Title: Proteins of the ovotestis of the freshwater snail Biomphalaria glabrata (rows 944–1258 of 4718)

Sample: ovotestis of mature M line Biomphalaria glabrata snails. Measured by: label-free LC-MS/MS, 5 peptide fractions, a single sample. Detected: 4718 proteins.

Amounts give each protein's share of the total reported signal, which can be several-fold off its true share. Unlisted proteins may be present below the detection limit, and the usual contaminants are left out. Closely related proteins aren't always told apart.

- 106055817 Very long-chain specific acyl-CoA dehydrogenase, mitochondrial — 0.015%
- A0A2C9JWZ6 Ubiquitin fusion degradation protein 1 homolog — 0.015%
- 106066269 Cold shock domain-containing protein E1 — 0.015%
- 106052608 60S ribosomal protein L8 — 0.015%
- 106054533 BTB domain-containing protein — 0.015%
- 106070563 DLH domain-containing protein — 0.015%
- 106067035 J domain-containing protein — 0.015%
- A0A2C9KEZ8 Guanine nucleotide-binding protein Rho — 0.015%
- A0A2C9M9I1 RNA-binding protein cabeza-like — 0.015%
- A0A2C9LP62 G-protein coupled receptors family 2 profile 2 domain-containing protein — 0.015%
- A0A2C9JVB0 Agrin — 0.015%
- 106062553 GOLD domain-containing protein — 0.015%
- 106060101 Non-specific lipid-transfer protein — 0.015%
- 106062735 ATP-grasp fold succinyl-CoA synthetase-type domain-containing protein — 0.015%
- 106067804 VWFA domain-containing protein — 0.015%
- 106066758 Peptidase_M13_N domain-containing protein — 0.015%
- 106064240 Carn_acyltransf domain-containing protein — 0.015%
- 106070215 Ig-like domain-containing protein — 0.015%
- 106073854 Usp domain-containing protein — 0.015%
- 106071080 FAD-binding PCMH-type domain-containing protein — 0.015%
- 106051559 Glyoxylate reductase 1 homolog — 0.015%
- A0A2C9M5T4 NR LBD domain-containing protein — 0.015%
- 106061855 Thioester-containing protein 5 — 0.015%
- A0A2C9JCE6 Uncharacterized protein — 0.014%
- 106057056 Importin N-terminal domain-containing protein — 0.014%
- A0A182YTN8 Glutathione S-transferase omega — 0.014%
- E6Y9P7 Rac-like protein — 0.014%
- 106068078 33 kDa inner dynein arm light chain, axonemal — 0.014%
- 106074543 Chitin-binding type-2 domain-containing protein — 0.014%
- 106059319 Aldo_ket_red domain-containing protein — 0.014%
- 106069272 Cytochrome b5 heme-binding domain-containing protein — 0.014%
- 106067060 Non-specific serine/threonine protein kinase — 0.014%
- 106075647 Uncharacterized protein — 0.014%
- 106069690 Protein farnesyltransferase subunit beta — 0.014%
- 106056838 Uncharacterized protein LOC106056838 — 0.014%
- 106070258 Fn3_like domain-containing protein — 0.014%
- 106070869 Thioredoxin domain-containing protein — 0.014%
- 106059621 Uncharacterized protein — 0.014%
- A0A2C9M459 Coactosin-like protein — 0.014%
- A0A2C9JRI0 glutaryl-CoA dehydrogenase (ETF) — 0.014%
- Q5DL78 Cystatin domain-containing protein — 0.014%
- 106071143 Lon protease homolog — 0.014%
- A0A2C9KB92 ERO1-like protein alpha isoform X3 — 0.014%
- 106064066 small monomeric GTPase — 0.014%
- 106065459 acetate--CoA ligase — 0.014%
- A0A2C9JEW2 Acetyl-coenzyme A synthetase — 0.014%
- 106062456 RRM domain-containing protein — 0.014%
- 106059909 Prefoldin subunit 3 — 0.014%
- 106073252 Ferrochelatase — 0.014%
- 106057190 Uncharacterized protein — 0.014%
- 106079908 UBA domain-containing protein — 0.014%
- 106067227 Amine oxidase — 0.014%
- 106060214 60S ribosomal protein L34 — 0.014%
- 106062883 C-type lectin domain-containing protein — 0.014%
- 106050536 Histone H2A — 0.014%
- 106068657 26S proteasome non-ATPase regulatory subunit 8 — 0.014%
- A0A2C9KWR7 Aldo_ket_red domain-containing protein — 0.014%
- 106072728 Serine--pyruvate aminotransferase — 0.014%
- 106061459 Annexin — 0.014%
- 106066887 Hydroxymethylglutaryl-CoA lyase — 0.014%
- A0A2C9KXX0 Amino_oxidase domain-containing protein — 0.014%
- 106050211 Globin — 0.014%
- 106057773 Unconventional myosin-Id-like — 0.014%
- A0A2C9KBM9 Alpha-amylase — 0.014%
- 106050472 MPN domain-containing protein — 0.014%
- A0A2C9JYG3 Cysteinyl-tRNA synthetase — 0.014%
- 106074189 Inactive selenide, water dikinase-like protein — 0.014%
- 106054420 MAM domain-containing protein — 0.014%
- 106078370 Small nuclear ribonucleoprotein Sm D1 — 0.014%
- 106067781 ALIX_LYPXL_bnd domain-containing protein — 0.014%
- 106054116 60S ribosomal protein L18a — 0.014%
- 106059222 Cathepsin X — 0.014%
- 106061617 Nuclear pore complex protein — 0.013%
- 106056541 Usp domain-containing protein — 0.013%
- 106057064 ANK_REP_REGION domain-containing protein — 0.013%
- A0A2C9JWM2 Phosphotransferase — 0.013%
- 106071165 Tektin — 0.013%
- 106053120 SHSP domain-containing protein — 0.013%
- 106074573 Protein lin-7 homolog — 0.013%
- A0A2C9K310 DFDF domain-containing protein — 0.013%
- 106071656 Uncharacterized protein — 0.013%
- COI Cytochrome c oxidase subunit 1 — 0.013%
- 106053671 Isochorismatase domain-containing protein — 0.013%
- 106059308 Peripheral subunit-binding (PSBD) domain-containing protein — 0.013%
- 106054972 Neurexin-4 — 0.013%
- 106078330 RNA-binding protein 45-like — 0.013%
- TEP1 Thioester-containing protein 1.5 — 0.013%
- A0A2C9JFU6 TOM1-like protein 2 — 0.013%
- A0A2C9K037 Mitogen-activated protein kinase — 0.013%
- 106054895 MARVEL domain-containing protein — 0.013%
- 106052870 Aquaporin — 0.013%
- 106077747 Mitochondrial pyruvate carrier — 0.013%
- A0A2C9JJ48 Delta(3,5)-Delta(2,4)-dienoyl-CoA isomerase, mitochondrial — 0.013%
- A0A2C9L6E5 Uncharacterized protein — 0.013%
- 106069124 Uncharacterized protein — 0.013%
- A0A2C9JKL5 Peptidase S9 prolyl oligopeptidase catalytic domain-containing protein — 0.013%
- A0A2C9KKX3 PSI domain-containing protein — 0.013%
- 106057011 COP9 signalosome complex subunit 3 — 0.013%
- 106055636 Lipoate-protein ligase B — 0.013%
- 106068321 NADPH--cytochrome P450 reductase — 0.013%
- 106065070 Uncharacterized protein — 0.013%
- 106057311 SHSP domain-containing protein — 0.013%
- 106051193 ATP synthase subunit d, mitochondrial — 0.013%
- 106054425 MAM domain-containing protein — 0.013%
- 106068567 Phosphotransferase — 0.013%
- 106077341 Peptidase C1A papain C-terminal domain-containing protein — 0.013%
- 106066061 Thiolase N-terminal domain-containing protein — 0.013%
- A0A2C9JQM4 Lysosomal Pro-X carboxypeptidase — 0.013%
- 106074108 Tektin — 0.013%
- 106066361 Tubulin domain-containing protein — 0.013%
- 106076388 Rho-GAP domain-containing protein — 0.013%
- 106078697 Glyceraldehyde-3-phosphate dehydrogenase — 0.013%
- 106078013 Glutathione transferase — 0.013%
- 106050488 CUB domain-containing protein — 0.013%
- 106054671 Methionine adenosyltransferase 2 subunit beta — 0.013%
- A0A2C9K5B6 TGc domain-containing protein — 0.013%
- SP-beta Serine protease beta — 0.013%
- 106078102 Actin-modulator — 0.013%
- 106078919 Aminomethyltransferase — 0.013%
- 106065688 Adenylate kinase — 0.013%
- 106069847 Uncharacterized protein — 0.013%
- 106070288 Pre-mRNA-processing factor 19 — 0.013%
- 106055285 Tropomodulin — 0.012%
- A0A2C9K7K9 J domain-containing protein — 0.012%
- 106068808 acid phosphatase — 0.012%
- 106051747 Globin — 0.012%
- A0A2C9KIR9 MI domain-containing protein — 0.012%
- A0A2C9K3W9 Dynamin-1-like protein — 0.012%
- 106060365 Cleavage and polyadenylation specificity factor subunit 5 — 0.012%
- 106077305 GH10 domain-containing protein — 0.012%
- 106069551 Inositol-1-monophosphatase — 0.012%
- 106054568 Dipeptidase — 0.012%
- 106071824 Protein transport protein Sec24C — 0.012%
- 106071114 ATP-synt_DE_N domain-containing protein — 0.012%
- 106063623 Uncharacterized protein — 0.012%
- 106064569 Eukaryotic translation initiation factor 2 subunit 1 — 0.012%
- 106061433 DNA-(apurinic or apyrimidinic site) endonuclease — 0.012%
- 106053579 60S ribosomal protein L21 — 0.012%
- A0A2C9K026 MIR domain-containing protein — 0.012%
- A0A2C9K0W2 Glutamine synthetase — 0.012%
- 106055497 Lipase domain-containing protein — 0.012%
- 106068364 Lysozyme — 0.012%
- 106056967 3'(2'),5'-bisphosphate nucleotidase 1 — 0.012%
- 106075132 Aldo_ket_red domain-containing protein — 0.012%
- 106050366 NIDO domain-containing protein — 0.012%
- A0A1C7D018 Serine/threonine-protein phosphatase — 0.012%
- 106052332 RRM domain-containing protein — 0.012%
- 106064758 40S ribosomal protein S12 — 0.012%
- 106070917 Fibrinogen C-terminal domain-containing protein — 0.012%
- 106056066 Late histone H1-like — 0.012%
- 106054232 DDE_Tnp_1_7 domain-containing protein — 0.012%
- 106054059 Glutathione S-transferase — 0.012%
- 106054421 Uncharacterized protein — 0.012%
- 106066864 Nucleoprotein TPR — 0.012%
- 106069238 Tumor protein D52 — 0.012%
- 106057040 AAA+ ATPase domain-containing protein — 0.012%
- 106058917 Esterase D — 0.012%
- 106079080 Phosphoenolpyruvate phosphomutase — 0.012%
- 106070877 Nucleoside-diphosphate kinase — 0.012%
- 106064139 RRM domain-containing protein — 0.012%
- 106065956 Vacuolar protein sorting-associated protein 29 — 0.012%
- 106070890 Disease resistance R13L4/SHOC-2-like LRR domain-containing protein — 0.012%
- 106078650 Dynactin subunit 2 — 0.012%
- 106073930 Phospholipase B-like — 0.012%
- 106060171 Lipocln_cytosolic_FA-bd_dom domain-containing protein — 0.012%
- 106074468 ApeC domain-containing protein — 0.012%
- 106051410 Uncharacterized protein — 0.012%
- 106071113 WD_REPEATS_REGION domain-containing protein — 0.012%
- 106071846 Uncharacterized protein — 0.012%
- 106069910 Tubulin beta chain — 0.012%
- 106058675 Uncharacterized protein — 0.012%
- 106056081 Alkaline phosphatase — 0.012%
- 106078622 SMP-LTD domain-containing protein — 0.012%
- 106058983 HECT domain-containing protein — 0.012%
- 106069140 Cytochrome c oxidase subunit 6B1 — 0.012%
- 106079896 Aldedh domain-containing protein — 0.012%
- 106056567 Arm_2 domain-containing protein — 0.012%
- 106055481 Uncharacterized protein LOC106055481 — 0.012%
- 106053447 Fibronectin type-III domain-containing protein — 0.012%
- A0A2C9K411 Brain tumor protein-like isoform X2 — 0.012%
- 106061081 Uncharacterized protein — 0.012%
- 106066619 Cilia- and flagella-associated protein 52 — 0.012%
- 106058106 RNA helicase — 0.012%
- 106055988 Eukaryotic translation initiation factor 3 subunit 7 — 0.012%
- 106067471 116 kDa U5 small nuclear ribonucleoprotein component — 0.012%
- 106065382 Isocitrate dehydrogenase — 0.011%
- 106065599 Lipase — 0.011%
- 106066007 N-acetylneuraminate lyase — 0.011%
- 106073716 Succinate--CoA ligase — 0.011%
- 106071616 H15 domain-containing protein — 0.011%
- 106071967 Signal sequence receptor subunit delta — 0.011%
- 106059534 UBC core domain-containing protein — 0.011%
- 106053603 ZZ-type domain-containing protein — 0.011%
- A0A2C9KPY3 NAD(P)-bd_dom domain-containing protein — 0.011%
- 106076631 Ig-like domain-containing protein — 0.011%
- 106051715 Glucose-methanol-choline oxidoreductase N-terminal domain-containing protein — 0.011%
- A0A2C9JPP7 Sidoreflexin — 0.011%
- 106058347 Saposin B-type domain-containing protein — 0.011%
- 106080264 Ig-like domain-containing protein — 0.011%
- 106051927 Acyl-CoA thioesterase II domain-containing protein — 0.011%
- 106063300 WD_REPEATS_REGION domain-containing protein — 0.011%
- 106078165 COP9 signalosome complex subunit 2 — 0.011%
- A0A182Z8Q9 PPM-type phosphatase domain-containing protein — 0.011%
- 106079745 MACPF domain-containing protein — 0.011%
- 106065671 Xylulose kinase — 0.011%
- 106074059 Amine oxidase — 0.011%
- A0A2C9JRL0 Dihydrolipoamide acetyltransferase component of pyruvate dehydrogenase complex — 0.011%
- A0A2C9JU79 ENTH domain-containing protein — 0.011%
- 106065573 40S ribosomal protein S15 — 0.011%
- 106077355 4Fe-4S ferredoxin-type domain-containing protein — 0.011%
- 106072703 PDZ domain-containing protein — 0.011%
- A0A2C9M0D4 60S ribosomal protein L35 — 0.011%
- 106053971 Uncharacterized protein — 0.011%
- 106053670 Lissencephaly-1 homolog — 0.011%
- 106055245 Poly [ADP-ribose] polymerase — 0.011%
- 106056578 GFO_IDH_MocA domain-containing protein — 0.011%
- 106062205 1-phosphatidylinositol 4,5-bisphosphate phosphodiesterase gamma — 0.011%
- 106052815 DNA damage-binding protein 1 — 0.011%
- 106061764 FAD dependent oxidoreductase domain-containing protein — 0.011%
- A0A2C9LEE7 Thioredoxin-like_fold domain-containing protein — 0.011%
- 106058712 Methionine--tRNA ligase, cytoplasmic — 0.011%
- 106054587 dNK domain-containing protein — 0.011%
- 106057747 Methanethiol oxidase — 0.011%
- 106079938 Cystathionine gamma-lyase — 0.011%
- 106077292 Globin — 0.011%
- FREPA Fibrinogen-related protein A — 0.011%
- 106058810 ML domain-containing protein — 0.011%
- A0A182Z556 Membrane-associated progesterone receptor component — 0.011%
- 106065859 AIG1-type G domain-containing protein — 0.011%
- 106075699 ADF-H domain-containing protein — 0.011%
- 106065247 SEP domain-containing protein — 0.011%
- 106050497 EF-hand domain-containing protein — 0.011%
- 106064663 Uncharacterized protein — 0.011%
- 106078660 ATP synthase subunit e, mitochondrial — 0.011%
- 106053770 Chromobox protein homolog 1-like — 0.011%
- 106063941 Uncharacterized protein — 0.011%
- 106054844 Dolichyl-diphosphooligosaccharide--protein glycotransferase — 0.011%
- 106053974 Cyclase — 0.011%
- 106071875 E3 UFM1-protein transferase 1 homolog — 0.011%
- 106064570 Homogentisate 1,2-dioxygenase — 0.011%
- A0A182YTS9 Fibrinogen C-terminal domain-containing protein — 0.011%
- A0A2C9K6D8 40S ribosomal protein S11 — 0.011%
- 106057117 Protein kinase domain-containing protein — 0.011%
- 106056061 Rhodanese domain-containing protein — 0.011%
- 106068569 Transcription elongation regulator 1 — 0.011%
- 106078904 LRRCT domain-containing protein — 0.011%
- COII Cytochrome c oxidase subunit 2 — 0.011%
- 106061323 Sialate O-acetylesterase domain-containing protein — 0.011%
- 106068542 Carn_acyltransf domain-containing protein — 0.011%
- 106056385 CULLIN_2 domain-containing protein — 0.011%
- 106059226 Carboxypeptidase D — 0.01%
- 106070483 Dihydropteridine reductase — 0.01%
- 106051672 Protein-L-isoaspartate O-methyltransferase — 0.01%
- 106067202 Complex I-B14.5a — 0.01%
- A0A2C9JD14 Isocitrate dehydrogenase — 0.01%
- 106077904 40S ribosomal protein S23 — 0.01%
- 106060928 60S ribosomal protein L32 — 0.01%
- 106056182 Phosphatidylinositol transfer protein alpha isoform-like — 0.01%
- A0A1C7D017 Sushi, von Willebrand factor type A, EGF and pentraxin domain-containing protein 1 — 0.01%
- 106071845 Valyl-tRNA synthetase — 0.01%
- 106074546 Abhydrolase_3 domain-containing protein — 0.01%
- 106069997 Ubiquitin carboxyl-terminal hydrolase — 0.01%
- 106055619 Angiotensin-converting enzyme — 0.01%
- 106056878 Purple acid phosphatase — 0.01%
- 106053414 Peptidase_M3 domain-containing protein — 0.01%
- 106069399 MICOS complex subunit — 0.01%
- A0A2C9JYP2 C-terminal-binding protein — 0.01%
- 106053157 Uncharacterized protein — 0.01%
- A0A2C9JRA3 Integrin-linked protein kinase-like isoform X2 — 0.01%
- 106067934 ETF domain-containing protein — 0.01%
- 106075205 Ig-like domain-containing protein — 0.01%
- 106079407 LolA-like domain-containing protein — 0.01%
- 106069186 Uncharacterized protein — 0.01%
- 106055934 Transket_pyr domain-containing protein — 0.01%
- 106073594 HMG box domain-containing protein — 0.01%
- 106074007 NDK domain-containing protein — 0.01%
- 106051141 Aldehyde dehydrogenase domain-containing protein — 0.01%
- A0A2C9K794 WD_REPEATS_REGION domain-containing protein — 0.01%
- 106064950 Cytosolic beta-glucosidase — 0.01%
- 106078323 Nudix hydrolase domain-containing protein — 0.01%
- A0A2C9JTS9 Glutamine--fructose-6-phosphate transaminase (isomerizing) — 0.01%
- A0A2C9JHP5 Dehydrogenase/reductase SDR family member 11-like isoform X1 — 0.01%
- 106061487 Eukaryotic translation initiation factor 3 subunit E — 0.0099%
- 106059113 Purple acid phosphatase — 0.0099%
- 106069537 Proteasome subunit beta — 0.0099%
- 106077985 DnaJ homolog subfamily A member 1-like — 0.0099%
- 106065393 Uncharacterized protein — 0.0099%
- 106078864 6-phosphogluconolactonase — 0.0099%
- 106057043 Polysaccharide lyase 14 domain-containing protein — 0.0099%
- A0A2C9JK12 30S ribosomal protein S3, chloroplastic — 0.0099%
- A0A2C9JEK7 Protein kinase domain-containing protein — 0.0099%
- 106059366 Copine-3 — 0.0099%
- A0A2C9LQX2 Eukaryotic translation initiation factor 3 30 kDa subunit — 0.0099%
- 106059915 Phenylalanine--tRNA ligase — 0.0099%
- 106070911 GOLD domain-containing protein — 0.0099%
- A0A2C9K280 THUMP domain-containing protein — 0.0099%
- 106071037 RRM domain-containing protein — 0.0098%
- 106051496 ATP synthase F1 subunit epsilon — 0.0098%
- A0A2C9K976 GB1/RHD3-type G domain-containing protein — 0.0098%
- 106063743 FAM50A/XAP5 C-terminal domain-containing protein — 0.0098%
- 106065861 AIG1-type G domain-containing protein — 0.0098%
- 106078295 AIG1-type G domain-containing protein — 0.0097%
- A0A2C9LRX1 SASA domain-containing protein — 0.0097%
- 106080209 tRNA_synthFbeta domain-containing protein — 0.0097%
- A0A2C9JSG4 5'-AMP-activated protein kinase subunit gamma-1-like isoform X9 — 0.0097%
- 106060619 Allograft inflammatory factor 1-like EF-hand domain-containing protein — 0.0097%
- A0A2C9KI15 t-SNARE coiled-coil homology domain-containing protein — 0.0097%
- 106057390 Cytochrome P450 — 0.0097%
- 106062277 Uncharacterized protein — 0.0096%
- 106065580 Aldo_ket_red domain-containing protein — 0.0096%
- 106068394 Eukaryotic translation initiation factor 3 subunit I — 0.0096%
- A0A2C9L5N6 Methyltransf_25 domain-containing protein — 0.0096%
- 106056791 Pribosyltran_N domain-containing protein — 0.0096%
- 106071085 ADP-ribosylation factor-like protein 3 — 0.0096%
- 106062939 Glycoside hydrolase family 31 N-terminal domain-containing protein — 0.0096%